RCK2 (Serine/threonine-protein kinase RCK2), Saccharomyces cerevisiae

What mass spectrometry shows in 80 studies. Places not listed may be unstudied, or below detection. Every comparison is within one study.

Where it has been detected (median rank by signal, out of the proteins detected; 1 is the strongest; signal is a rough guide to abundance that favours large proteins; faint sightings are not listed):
- meiotic cells [#900 of 2600 (1 study)]
- colonies [#940 of 2500 (1 study)]
- cultured cells [#1100 of 3200 (71 studies, middle half 920 to 1400)]

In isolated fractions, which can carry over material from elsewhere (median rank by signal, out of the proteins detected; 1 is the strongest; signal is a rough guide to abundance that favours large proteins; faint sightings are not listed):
- cultured cells, carbonate-washed membranes [#410 of 2900 (1 study)]
- cultured cells, crude membranes [#460 of 3500 (1 study)]
- cultured cells, soluble fraction [#720 of 2700 (1 study)]
- cultured cells, chromatin [#1200 of 4600 (1 study)]

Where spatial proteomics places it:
- cytosol [yeast cells]

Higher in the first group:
- wild-type Saccharomyces cerevisiae cells grown in SCD medium | tunicamycin (4 h) vs untreated, in rpn4 deletion cells | 1.5-fold (n=4)
- Saccharomyces cerevisiae chemostat cultures at dilution rate 0.2 per hour | nitrogen limitation (C/N 30) vs carbon limitation | 1.4-fold (n=2)
- Saccharomyces cerevisiae chemostat cultures at dilution rate 0.2 per hour | nitrogen limitation (C/N 50) vs carbon limitation | 1.6-fold (n=2)
- Saccharomyces cerevisiae chemostat cultures at dilution rate 0.2 per hour | nitrogen limitation (C/N 115) vs carbon limitation | 1.8-fold (n=2)
- Saccharomyces cerevisiae bioethanol strain Ethanol Red grown in anaerobic glucose-limited chemostats | 12 °C vs 30 °C | 2.6-fold (n=3)
- Saccharomyces cerevisiae cells | 42 °C for 60 min vs 25 °C, Hsf1-depleted Msn2/4-deleted cells | 2.6-fold (n=3)
- Saccharomyces cerevisiae cells | Hsf1 depletion with Msn2/Msn4 deletion vs wild type, at 37 °C for 60 min | 2.3-fold (n=3)
- Saccharomyces cerevisiae anchor-away strain cells | 42 °C for 30 min vs 25 °C, Hsf1-depleted Msn2/4-deleted cells | 1.8-fold (n=3)
- whole cells of Saccharomyces cerevisiae strain BY4741 | oleate vs glucose as carbon source | 1.6-fold (n=4)

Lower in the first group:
- soluble fraction of Saccharomyces cerevisiae cultures | 46 °C for 30 min vs 25 °C | 2.4-fold (n=3)

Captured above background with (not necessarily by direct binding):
- anti-GFP pull-downs from phosphate-starved Saccharomyces cerevisiae cells | GFP-Atg11 pull-down vs GFP alone | 5-fold (n=4)
- streptavidin pull-downs from Saccharomyces cerevisiae cells overexpressing Pex3 under the TEF1 promoter, grown in YPAD with biotin | Pex3-TurboID pull-down vs control without TurboID, both with 100 µM biotin for 3 h | 6.8-fold (n=3)

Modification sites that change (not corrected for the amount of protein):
- S187 phosphorylation (P38623): Saccharomyces cerevisiae cells grown in SD medium | heat shock vs exponential growth, both untreated | quantified only in heat shock untreated (n=3)
- S187 phosphorylation (P38623): Saccharomyces cerevisiae BY4741 cells | starvation vs exponential growth | 7.7-fold higher (n=2)
- S32 phosphorylation (P38623): Saccharomyces cerevisiae BY4741 cells | starvation vs exponential growth | 1.9-fold higher (n=2)
- S46 phosphorylation (P38623): W303 Saccharomyces cerevisiae cells synchronized in G1 with alpha factor and released | nocodazole mitotic arrest (90 min) vs early S-phase (30 min) after release from G1 | 1.5-fold higher (n=3)
- S46 phosphorylation (P38623): Saccharomyces cerevisiae cells grown in SD medium | 8 days of starvation vs exponential growth, both untreated | 96-fold lower (n=3)
- S46 phosphorylation (P38623): Saccharomyces cerevisiae cells grown in SD medium | heat shock vs exponential growth, both untreated | 7.6-fold lower (n=3)
- S46 phosphorylation (P38623): Saccharomyces cerevisiae BY4741 cells | starvation vs exponential growth | 4.3-fold lower (n=2)
- S50 phosphorylation (P38623): Saccharomyces cerevisiae cells grown in SD medium | 8 days of starvation vs exponential growth, both untreated | quantified only in exponential untreated (n=3)
- S50 phosphorylation (P38623): Saccharomyces cerevisiae BY4741 cells | starvation vs exponential growth | 4.2-fold lower (n=2)
- S516 phosphorylation (P38623): Saccharomyces cerevisiae wild-type cells grown in synthetic dextrose complete medium | nitrogen starvation vs exponential growth, wild type | 2.3-fold lower (n=6)
- S516 phosphorylation (P38623): Saccharomyces cerevisiae BY4741 cells | starvation vs exponential growth | 2.9-fold higher (n=2)
- S520 phosphorylation (P38623): Saccharomyces cerevisiae wild-type cells grown in synthetic dextrose complete medium | nitrogen starvation vs exponential growth, wild type | 2.2-fold lower (n=6)
- S520 phosphorylation (P38623): Saccharomyces cerevisiae BY4741 cells | starvation vs exponential growth | 2.5-fold lower (n=2)
- S61 phosphorylation (P38623): Saccharomyces cerevisiae wild-type cells grown in synthetic dextrose complete medium | nitrogen starvation vs exponential growth, wild type | 2.7-fold higher (n=6)
- T379 phosphorylation (P38623): Saccharomyces cerevisiae wild-type cells grown in synthetic dextrose complete medium | nitrogen starvation vs exponential growth, wild type | 2.6-fold lower (n=6)